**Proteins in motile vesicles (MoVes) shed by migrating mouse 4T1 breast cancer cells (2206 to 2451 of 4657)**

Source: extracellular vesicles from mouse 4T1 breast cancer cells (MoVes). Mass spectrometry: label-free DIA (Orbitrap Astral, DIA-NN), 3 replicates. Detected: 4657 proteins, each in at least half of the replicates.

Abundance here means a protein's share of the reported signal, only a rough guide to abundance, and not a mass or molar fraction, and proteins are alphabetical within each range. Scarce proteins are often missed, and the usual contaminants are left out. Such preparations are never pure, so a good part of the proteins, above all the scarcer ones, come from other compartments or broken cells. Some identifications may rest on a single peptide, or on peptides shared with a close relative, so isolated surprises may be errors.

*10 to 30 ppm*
Abhd14b (Putative protein-lysine deacylase ABHD14B) [Q8VCR7]: usual location: cytoplasm and nucleus; Acy1 (Aminoacylase-1) [Q99JW2]: usual location: cytoplasm; Akr1b8 (Aldose reductase-related protein 2) [P45377]: usual location: cytoplasm; Angel2 (Protein angel homolog 2) [Q8K1C0]; Ankfy1 (Rabankyrin-5) [Q810B6]: usual location: cytoplasm and endosome membrane; Ankrd17 (Ankyrin repeat domain-containing protein 17) [Q99NH0]: usual location: cytoplasm and nucleus; Ano1 (Anoctamin-1) [Q8BHY3]: usual location: apical cell membrane and presynapse; Ap1m1 (AP-1 complex subunit mu-1) [P35585]: usual location: Golgi and cytoplasmic vesicle; Apbb1ip (Amyloid beta A4 precursor protein-binding family B member 1-interacting protein) [Q8R5A3]: usual location: cell membrane and cell projection; Arhgef7 (Rho guanine nucleotide exchange factor 7) [Q9ES28]: usual location: cell junction and focal adhesion; Arl6ip1 (ADP-ribosylation factor-like protein 6-interacting protein 1) [Q9JKW0]: usual location: endomembrane system and endoplasmic reticulum; Arl8a (ADP-ribosylation factor-like protein 8A) [Q8VEH3]: usual location: late endosome membrane and lysosome; Atp13a1 (Endoplasmic reticulum transmembrane helix translocase) [Q9EPE9]: usual location: endoplasmic reticulum; Atp2c2 (Calcium-transporting ATPase type 2C member 2) [A7L9Z8]: usual location: Golgi and cell membrane; Atp6v1c1 (V-type proton ATPase subunit C 1) [Q9Z1G3]: usual location: cytoplasmic vesicle and secretory vesicle; B4galt4 (Beta-1,4-galactosyltransferase 4) [Q9JJ04]: usual location: Golgi and secreted; B4galt7 (Beta-1,4-galactosyltransferase 7) [Q8R087]: usual location: Golgi; B9d1 (B9 domain-containing protein 1) [Q9R1S0]: usual location: cytoplasm and cytoskeleton; Bdh1 (D-beta-hydroxybutyrate dehydrogenase, mitochondrial) [Q80XN0]: usual location: mitochondrion; C1qtnf3 (Complement C1q tumor necrosis factor-related protein 3) [Q9ES30]: usual location: secreted; Cacna1c (Voltage-dependent L-type calcium channel subunit alpha-1C) [Q01815]: usual location: cell membrane and sarcolemma; Camk2d (Calcium/calmodulin-dependent protein kinase type II subunit delta) [Q6PHZ2]: usual location: cell membrane and sarcolemma; Camk2g (Calcium/calmodulin-dependent protein kinase type II subunit gamma) [Q923T9]: usual location: sarcoplasmic reticulum membrane; Capn2 (Calpain-2 catalytic subunit) [O08529]: usual location: cytoplasm and cell membrane; Ccdc6 (Coiled-coil domain-containing protein 6) [D3YZP9]: usual location: cytoplasm and cytoskeleton; Ccs (Copper chaperone for superoxide dismutase) [Q9WU84]: usual location: cytoplasm.
Cct5 (T-complex protein 1 subunit epsilon) [P80316]: usual location: cytoplasm and cytoskeleton; Cdipt (CDP-diacylglycerol--inositol 3-phosphatidyltransferase) [Q8VDP6]: usual location: endoplasmic reticulum and cell membrane; Celsr1 (Cadherin EGF LAG seven-pass G-type receptor 1) [O35161]: usual location: cell membrane; Chchd6 (MICOS complex subunit Mic25) [Q91VN4]: usual location: mitochondrion; Chka (Choline kinase alpha) [O54804]: usual location: cytoplasm and cytosol; Chmp6 (Charged multivesicular body protein 6) [P0C0A3]: usual location: endomembrane system and endosome membrane; Ciapin1 (Anamorsin) [Q8WTY4]: usual location: cytoplasm and nucleus; Cldn12 (Claudin-12) [Q9ET43]: usual location: cell junction and tight junction; Clpx (ATP-dependent clpX-like chaperone, mitochondrial) [Q9JHS4]: usual location: mitochondrion; Cluh (Clustered mitochondria protein homolog) [Q5SW19]: usual location: cytoplasm and cytoplasmic granule; Cnih4 (Protein cornichon homolog 4) [Q9CX13]: usual location: membrane and endoplasmic reticulum; Cnn2 (Calponin-2) [Q08093]; Coa7 (Cytochrome c oxidase assembly factor 7) [Q921H9]: usual location: mitochondrion; Col12a1 (Collagen alpha-1(XII) chain) [Q60847]: usual location: secreted and extracellular space; Coq6 (Ubiquinone biosynthesis monooxygenase COQ6, mitochondrial) [Q8R1S0]: usual location: mitochondrion and Golgi; Crk (Adapter molecule crk) [Q64010]: usual location: cytoplasm and cell membrane; Cryz (Quinone oxidoreductase) [P47199]: usual location: cytoplasm; Csnk1a1 (Casein kinase I isoform alpha) [Q8BK63]: usual location: cytoplasm and cytoskeleton; Csrp1 (Cysteine and glycine-rich protein 1) [P97315]: usual location: nucleus; Ctdsp1 (Carboxy-terminal domain RNA polymerase II polypeptide A small phosphatase 1) [P58466]: usual location: nucleus; Ctps2 (CTP synthase 2) [P70303]; Cyb5a (Cytochrome b5) [P56395]: usual location: endoplasmic reticulum and microsome membrane; Cybc1 (Cytochrome b-245 chaperone 1) [Q3TYS2]: usual location: endoplasmic reticulum; Daglb (Diacylglycerol lipase-beta) [Q91WC9]: usual location: cell membrane; Dbnl (Drebrin-like protein) [Q62418]: usual location: cytoplasm and cytoskeleton; Ddx3x (ATP-dependent RNA helicase DDX3X) [Q62167]: usual location: cell membrane and nucleus.
Derl2 (Derlin-2) [Q8BNI4]: usual location: endoplasmic reticulum; Des (Desmin) [P31001]: usual location: cytoplasm and myofibril; Dlgap4 (Disks large-associated protein 4) [B1AZP2]: usual location: membrane; Dnaja2 (DnaJ homolog subfamily A member 2) [Q9QYJ0]: usual location: membrane; Dnajb14 (DnaJ homolog subfamily B member 14) [Q149L6]: usual location: endoplasmic reticulum and nucleus; Dsc2 (Desmocollin-2) [P55292]: usual location: cell membrane and cell junction; Dsg2 (Desmoglein-2) [O55111]: usual location: cell membrane and cell junction; Dst (Dystonin) [Q91ZU6]: usual location: cytoplasm and cytoskeleton; Dync1i2 (Cytoplasmic dynein 1 intermediate chain 2) [O88487]: usual location: cytoplasm and cytoskeleton; Echdc1 (Ethylmalonyl-CoA decarboxylase) [Q9D9V3]: usual location: cytoplasm and cytosol; Eif3a (Eukaryotic translation initiation factor 3 subunit A) [P23116]: usual location: cytoplasm and cytoskeleton; Eif3d (Eukaryotic translation initiation factor 3 subunit D) [O70194]: usual location: cytoplasm; Epha1 (Ephrin type-A receptor 1) [Q60750]: usual location: cell membrane; Eps15l1 (Epidermal growth factor receptor substrate 15-like 1) [Q60902]: usual location: cell membrane and nucleus; Eral1 (GTPase Era, mitochondrial) [Q9CZU4]: usual location: mitochondrion; Faah (Fatty-acid amide hydrolase 1) [O08914]: usual location: endoplasmic reticulum and Golgi; Fam107b (Protein FAM107B) [Q3TGF2]; Fam234a (Protein FAM234A) [Q8C0Z1]: usual location: membrane; Fam50a (Protein FAM50A) [Q9WV03]: usual location: nucleus; Fat3 (Protocadherin Fat 3) [Q8BNA6]: usual location: membrane; Fbxo6 (F-box only protein 6) [Q9QZN4]: usual location: cytoplasm; Fyn (Tyrosine-protein kinase Fyn) [P39688]: usual location: cytoplasm and nucleus; Galk1 (Galactokinase) [Q9R0N0]; Gapvd1 (GTPase-activating protein and VPS9 domain-containing protein 1) [Q6PAR5]: usual location: membrane and endosome; Gatc (Glutamyl-tRNA(Gln) amidotransferase subunit C, mitochondrial) [Q8CBY0]: usual location: mitochondrion; Gbp1 (Guanylate-binding protein 1) [Q01514]: usual location: cytoplasmic vesicle membrane and Golgi.
Gcdh (Glutaryl-CoA dehydrogenase, mitochondrial) [Q60759]: usual location: mitochondrion; Gde1 (Glycerophosphodiester phosphodiesterase 1) [Q9JL56]: usual location: cell membrane and cytoplasmic vesicle membrane; Gfer (FAD-linked sulfhydryl oxidase ALR) [P56213]: usual location: mitochondrion; Gipc2 (PDZ domain-containing protein GIPC2) [Q9Z2H7]: usual location: cytoplasm; Gosr1 (Golgi SNAP receptor complex member 1) [O88630]: usual location: Golgi; Gpn3 (GPN-loop GTPase 3) [Q9D3W4]; Gpr108 (Protein GPR108) [Q91WD0]: usual location: Golgi; Gps1 (COP9 signalosome complex subunit 1) [Q99LD4]: usual location: cytoplasm and nucleus; Gxylt1 (Glucoside xylosyltransferase 1) [Q3UHH8]: usual location: membrane; Hdhd3 (Haloacid dehalogenase-like hydrolase domain-containing protein 3) [Q9CYW4]; Hhat (Protein-cysteine N-palmitoyltransferase HHAT) [Q8BMT9]: usual location: endoplasmic reticulum and Golgi; Hnrnpd (Heterogeneous nuclear ribonucleoprotein D0) [Q60668]: usual location: nucleus and cytoplasm; Hpcal1 (Hippocalcin-like protein 1) [P62748]: usual location: membrane; Hscb (Iron-sulfur cluster co-chaperone protein HscB) [Q8K3A0]: usual location: cytoplasm and mitochondrion; Hspa14 (Heat shock 70 kDa protein 14) [Q99M31]: usual location: cytoplasm and cytosol; Hspa4l (Heat shock 70 kDa protein 4L) [P48722]: usual location: cytoplasm and nucleus; Idh1 (Isocitrate dehydrogenase [NADP] cytoplasmic) [O88844]: usual location: cytoplasm and cytosol; Ipo4 (Importin-4) [Q8VI75]: usual location: cytoplasm and nucleus; Itm2c (Integral membrane protein 2C) [Q91VK4]: usual location: lysosome and cell membrane; Jmjd8 (JmjC domain-containing protein 8) [Q3TA59]: usual location: endoplasmic reticulum and cytoplasm; Klrg2 (Killer cell lectin-like receptor subfamily G member 2) [Q3UM83]: usual location: membrane; Kpna4 (Importin subunit alpha-3) [O35343]: usual location: cytoplasm and nucleus; Lactb2 (Endoribonuclease LACTB2) [Q99KR3]: usual location: mitochondrion; Letmd1 (LETM1 domain-containing protein 1) [Q924L1]: usual location: mitochondrion and nucleus; Lmnb1 (Lamin-B1) [P14733]: usual location: nucleus; Lonp2 (Lon protease homolog 2, peroxisomal) [Q9DBN5]: usual location: peroxisome.
Lrp6 (Low-density lipoprotein receptor-related protein 6) [O88572]: usual location: cell membrane and endoplasmic reticulum; Lrrn4cl (LRRN4 C-terminal-like protein) [Q3TYX2]: usual location: membrane; Lsm3 (U6 snRNA-associated Sm-like protein LSm3) [P62311]: usual location: nucleus; Ltbp2 (Latent-transforming growth factor beta-binding protein 2) [O08999]: usual location: secreted and extracellular space; Lyrm4 (LYR motif-containing protein 4) [Q8K215]: usual location: mitochondrion and nucleus; Macrod1 (ADP-ribose glycohydrolase MACROD1) [Q922B1]: usual location: nucleus; Magi1 (Membrane-associated guanylate kinase, WW and PDZ domain-containing protein 1) [Q6RHR9]: usual location: cytoplasm and cell membrane; Map2k2 (Dual specificity mitogen-activated protein kinase kinase 2) [Q63932]: usual location: cytoplasm and membrane; Mbtps1 (Membrane-bound transcription factor site-1 protease) [Q9WTZ2]: usual location: endoplasmic reticulum and Golgi; Mcm4 (DNA replication licensing factor MCM4) [P49717]: usual location: nucleus and chromosome; Metap2 (Methionine aminopeptidase 2) [O08663]: usual location: cytoplasm; Mfsd8 (Major facilitator superfamily domain-containing protein 8) [Q8BH31]: usual location: endosome membrane and lysosome; Mocs1 (Molybdenum cofactor biosynthesis protein 1) [Q5RKZ7]; Mrpl14 (Large ribosomal subunit protein uL14m) [Q9D1I6]: usual location: mitochondrion; Mrpl16 (Large ribosomal subunit protein uL16m) [Q99N93]: usual location: mitochondrion; Mthfd1 (C-1-tetrahydrofolate synthase, cytoplasmic) [Q922D8]: usual location: cytoplasm; Mthfs (5-formyltetrahydrofolate cyclo-ligase) [Q9D110]: usual location: cytoplasm; Mtmr2 (Phosphatidylinositol-3,5-bisphosphate 3-phosphatase MTMR2) [Q9Z2D1]: usual location: cytoplasm and early endosome membrane; Mvb12a (Multivesicular body subunit 12A) [Q78HU3]: usual location: cytoplasm and cytoskeleton; Myo5b (Unconventional myosin-Vb) [P21271]: usual location: cytoplasm; Naa25 (N-alpha-acetyltransferase 25, NatB auxiliary subunit) [Q8BWZ3]: usual location: cytoplasm; Nans (N-acetylneuraminate-9-phosphate synthase) [Q99J77]: usual location: cytoplasm; Nck1 (SH2/SH3 adapter protein Nck1) [Q99M51]: usual location: cytoplasm and endoplasmic reticulum; Ndfip2 (NEDD4 family-interacting protein 2) [Q91ZP6]: usual location: endosome membrane and Golgi; Ndufa1 (NADH dehydrogenase [ubiquinone] 1 alpha subcomplex subunit 1) [O35683]: usual location: mitochondrion; Ndufaf6 (NADH dehydrogenase (ubiquinone) complex I, assembly factor 6) [A2AIL4]: usual location: mitochondrion.
Nedd4 (E3 ubiquitin-protein ligase NEDD4) [P46935]: usual location: cytoplasm and nucleus; Ngrn (Neugrin) [Q99KS2]: usual location: nucleus and secreted; Nlrx1 (NLR family member X1) [Q3TL44]: usual location: mitochondrion; Notch2 (Neurogenic locus notch homolog protein 2) [O35516]: usual location: cell membrane and nucleus; Nudt19 (Acyl-coenzyme A diphosphatase NUDT19) [P11930]: usual location: peroxisome; Nudt8 (Mitochondrial coenzyme A diphosphatase NUDT8) [Q9CR24]: usual location: mitochondrion; Ogt (UDP-N-acetylglucosamine--peptide N-acetylglucosaminyltransferase 110 kDa subunit) [Q8CGY8]: usual location: cytoplasm and nucleus; Osbpl11 (Oxysterol-binding protein-related protein 11) [Q8CI95]: usual location: late endosome membrane and Golgi; Osbpl3 (Oxysterol-binding protein-related protein 3) [Q9DBS9]: usual location: endoplasmic reticulum and cytoplasm; Pak1 (Serine/threonine-protein kinase PAK 1) [O88643]: usual location: cytoplasm and cell junction; Pdxp (Chronophin) [P60487]: usual location: cytoplasm and cytosol; Pigx (GPI alpha-1,4-mannosyltransferase I, stabilizing subunit) [Q99LV7]: usual location: endoplasmic reticulum; Plekhb2 (Pleckstrin homology domain-containing family B member 2) [Q9QZC7]: usual location: recycling endosome membrane; Porcn (Protein-serine O-palmitoleoyltransferase porcupine) [Q9JJJ7]: usual location: endoplasmic reticulum; Ppp5c (Serine/threonine-protein phosphatase 5) [Q60676]: usual location: nucleus and cytoplasm; Prkaa1 (5'-AMP-activated protein kinase catalytic subunit alpha-1) [Q5EG47]: usual location: cytoplasm and nucleus; Prmt1 (Protein arginine N-methyltransferase 1) [Q9JIF0]: usual location: nucleus and nucleoplasm; Prpf19 (Pre-mRNA-processing factor 19) [Q99KP6]: usual location: nucleus and nucleoplasm; Psmd13 (26S proteasome non-ATPase regulatory subunit 13) [Q9WVJ2]; Psmd14 (26S proteasome non-ATPase regulatory subunit 14) [O35593]; Psmd5 (26S proteasome non-ATPase regulatory subunit 5) [Q8BJY1]; Psmd7 (26S proteasome non-ATPase regulatory subunit 7) [P26516]; Psme4 (Proteasome activator complex subunit 4) [Q5SSW2]: usual location: cytoplasm and cytosol; Ptges2 (Prostaglandin E synthase 2) [Q8BWM0]: usual location: Golgi and nucleus; Ptk2 (Focal adhesion kinase 1) [P34152]: usual location: cell junction and focal adhesion; Ptpn23 (Tyrosine-protein phosphatase non-receptor type 23) [Q6PB44]: usual location: nucleus and cytoplasm.
Pxylp1 (2-phosphoxylose phosphatase 1) [Q8BHA9]: usual location: Golgi; Q91V76 (Ester hydrolase C11orf54 homolog): usual location: nucleus and cytoplasm; Rab8b (Ras-related protein Rab-8B) [P61028]: usual location: cell membrane and cytoplasmic vesicle; Rabggta (Geranylgeranyl transferase type-2 subunit alpha) [Q9JHK4]; Rae1 (mRNA export factor) [Q8C570]: usual location: cytoplasm and nucleus; Rai14 (Ankycorbin) [Q9EP71]: usual location: cytoplasm and cytoskeleton; Rars1 (Arginine--tRNA ligase, cytoplasmic) [Q9D0I9]: usual location: cytoplasm and cytosol; Rasa2 (Ras GTPase-activating protein 2) [P58069]: usual location: cell membrane; Rbbp4 (Histone-binding protein RBBP4) [Q60972]: usual location: nucleus and chromosome; Rce1 (CAAX prenyl protease 2) [P57791]: usual location: endoplasmic reticulum; Retreg2 (Reticulophagy regulator 2) [Q6NS82]: usual location: endoplasmic reticulum; Rfc1 (Replication factor C subunit 1) [P35601]: usual location: nucleus; Rhob (Rho-related GTP-binding protein RhoB) [P62746]: usual location: late endosome membrane and cell membrane; Rhobtb3 (Rho-related BTB domain-containing protein 3) [Q9CTN4]: usual location: Golgi; Rnf149 (E3 ubiquitin-protein ligase RNF149) [Q3U2C5]: usual location: membrane; Rpl11 (Large ribosomal subunit protein uL5) [Q9CXW4]: usual location: nucleus and nucleolus; Rpl17 (Large ribosomal subunit protein uL22) [Q9CPR4]: usual location: cytoplasm; Rpl18a (Large ribosomal subunit protein eL20) [P62717]: usual location: cytoplasm; Rpl26 (Large ribosomal subunit protein uL24) [P61255]: usual location: cytoplasm; Rpl3 (Large ribosomal subunit protein uL3) [P27659]: usual location: nucleus and nucleolus; Rpl35 (Large ribosomal subunit protein uL29) [Q6ZWV7]: usual location: cytoplasm; Rpl38 (Large ribosomal subunit protein eL38) [Q9JJI8]: usual location: cytoplasm; Rpl5 (Large ribosomal subunit protein uL18) [P47962]: usual location: cytoplasm and nucleus; Rps12 (Small ribosomal subunit protein eS12) [P63323]: usual location: nucleus and nucleolus; Rps23 (Small ribosomal subunit protein uS12) [P62267]: usual location: cytoplasm and cytosol; Rps28 (Small ribosomal subunit protein eS28) [P62858]: usual location: cytoplasm and cytosol.
Rps6ka3 (Ribosomal protein S6 kinase alpha-3) [P18654]: usual location: nucleus and cytoplasm; S100a14 (Protein S100-A14) [Q9D2Q8]: usual location: cytoplasm; Sars1 (Serine--tRNA ligase, cytoplasmic) [P26638]: usual location: cytoplasm and nucleus; Scap (Sterol regulatory element-binding protein cleavage-activating protein) [Q6GQT6]: usual location: endoplasmic reticulum and Golgi; Sema3e (Semaphorin-3E) [P70275]: usual location: secreted; Serpinb1b (Leukocyte elastase inhibitor B) [Q8VHP7]: usual location: cytoplasm; Slc11a1 (Natural resistance-associated macrophage protein 1) [P41251]: usual location: late endosome membrane and lysosome; Slc25a30 (Kidney mitochondrial carrier protein 1) [Q9CR58]: usual location: mitochondrion; Slc25a51 (Mitochondrial nicotinamide adenine dinucleotide transporter SLC25A51) [Q5HZI9]: usual location: mitochondrion; Slc30a5 (Proton-coupled zinc antiporter SLC30A5) [Q8R4H9]: usual location: Golgi and cytoplasmic vesicle; Slc33a1 (Acetyl-coenzyme A transporter 1) [Q99J27]: usual location: endoplasmic reticulum; Slc39a13 (Zinc transporter ZIP13) [Q8BZH0]: usual location: Golgi and cytoplasmic vesicle membrane; Slco4a1 (Solute carrier organic anion transporter family member 4A1) [Q8K078]: usual location: cell membrane; Slmap (Sarcolemmal membrane-associated protein) [Q3URD3]: usual location: cell membrane and sarcolemma; Smarcc2 (SWI/SNF complex subunit SMARCC2) [Q6PDG5]: usual location: nucleus; Snrpd1 (Small nuclear ribonucleoprotein Sm D1) [P62315]: usual location: cytoplasm and cytosol; Snrpf (Small nuclear ribonucleoprotein F) [P62307]: usual location: cytoplasm and cytosol; Spart (Spartin) [Q8R1X6]: usual location: cytoplasm and midbody; Spg7 (Mitochondrial inner membrane m-AAA protease component paraplegin) [Q3ULF4]: usual location: mitochondrion; Spint2 (Kunitz-type protease inhibitor 2) [Q9WU03]: usual location: cell membrane and cytoplasm; Spp1 (Osteopontin) [P10923]: usual location: secreted; St3gal1 (CMP-N-acetylneuraminate-beta-galactosamide-alpha-2,3-sialyltransferase 1) [P54751]: usual location: Golgi and secreted; Stbd1 (Starch-binding domain-containing protein 1) [Q8C7E7]: usual location: preautophagosomal structure membrane and endoplasmic reticulum; Steap1 (STEAP1 protein) [Q9CWR7]: usual location: endosome membrane and cell membrane; Stim2 (Stromal interaction molecule 2) [P83093]: usual location: endoplasmic reticulum; Syne2 (Nesprin-2) [Q6ZWQ0]: usual location: nucleus and sarcoplasmic reticulum membrane.
Taldo1 (Transaldolase) [Q93092]: usual location: nucleus and cytoplasm; Tbck (TBC domain-containing protein kinase-like protein) [Q8BM85]: usual location: cytoplasm and cytoskeleton; Tenm4 (Teneurin-4) [Q3UHK6]: usual location: cell membrane and cell projection; Tfb1m (Dimethyladenosine transferase 1, mitochondrial) [Q8JZM0]: usual location: mitochondrion; Them4 (Acyl-coenzyme A thioesterase THEM4) [Q3UUI3]: usual location: cell membrane and cell projection; Timm10 (Mitochondrial import inner membrane translocase subunit Tim10) [P62073]: usual location: mitochondrion; Timm10b (Mitochondrial import inner membrane translocase subunit Tim10 B) [Q9WV96]: usual location: mitochondrion; Tlcd1 (TLC domain-containing protein 1) [Q99JT6]: usual location: cell membrane; Tmed3 (Transmembrane emp24 domain-containing protein 3) [Q78IS1]: usual location: endoplasmic reticulum and Golgi; Tmem231 (Transmembrane protein 231) [Q3U284]: usual location: cell projection and cilium membrane; Tmem245 (Transmembrane protein 245) [B1AZA5]: usual location: membrane; Tmem254 (Transmembrane protein 254) [P0DN89]: usual location: membrane; Tmem54 (Transmembrane protein 54) [Q9D7S1]: usual location: membrane; Tor4a (Torsin-4A) [Q8BH02]: usual location: membrane; Trmt2a (tRNA (uracil-5-)-methyltransferase homolog A) [Q8BNV1]: usual location: cytoplasm and cytosol; Trpm7 (Transient receptor potential cation channel subfamily M member 7) [Q923J1]: usual location: cell membrane and cytoplasmic vesicle membrane; Tspan15 (Tetraspanin-15) [F7BWT7]: usual location: cell membrane and late endosome membrane; Ttll12 (Tubulin--tyrosine ligase-like protein 12) [Q3UDE2]: usual location: cytoplasm and midbody; Twnk (Twinkle mtDNA helicase) [Q8CIW5]: usual location: mitochondrion; Ube2z (Ubiquitin-conjugating enzyme E2 Z) [Q3UE37]: usual location: cytoplasm and nucleus; Ube4a (Ubiquitin conjugation factor E4 A) [E9Q735]: usual location: cytoplasm; Uevld (Ubiquitin-conjugating enzyme E2 variant 3) [Q3U1V6]; Unc5b (Netrin receptor UNC5B) [Q8K1S3]: usual location: cell membrane and membrane raft; Usp46 (Ubiquitin carboxyl-terminal hydrolase 46) [P62069]: usual location: cytoplasm; Vamp8 (Vesicle-associated membrane protein 8) [O70404]: usual location: lysosome and late endosome membrane; Vbp1 (Prefoldin subunit 3) [P61759]: usual location: cytoplasm and nucleus.
Vps51 (Vacuolar protein sorting-associated protein 51 homolog) [Q3UVL4]: usual location: Golgi and recycling endosome; Vwa8 (von Willebrand factor A domain-containing protein 8) [Q8CC88]: usual location: mitochondrion; Washc4 (WASH complex subunit 4) [Q3UMB9]: usual location: early endosome; Washc5 (WASH complex subunit 5) [Q8C2E7]: usual location: cytoplasm and cytosol; Wbp2 (WW domain-binding protein 2) [P97765]: usual location: cytoplasm and nucleus; Wwp2 (NEDD4-like E3 ubiquitin-protein ligase WWP2) [Q9DBH0]: usual location: nucleus; Xrcc1 (DNA repair protein XRCC1) [Q60596]: usual location: nucleus and chromosome; Xylt2 (Xylosyltransferase 2) [Q9EPL0]: usual location: Golgi and secreted; Yars2 (Tyrosine--tRNA ligase, mitochondrial) [Q8BYL4]: usual location: mitochondrion; Ybx1 (Y-box-binding protein 1) [P62960]: usual location: cytoplasm and nucleus; Zc3hav1 (Zinc finger CCCH-type antiviral protein 1) [Q3UPF5]: usual location: cytoplasm and nucleus; Zdhhc5 (Palmitoyltransferase ZDHHC5) [Q8VDZ4]: usual location: cell membrane.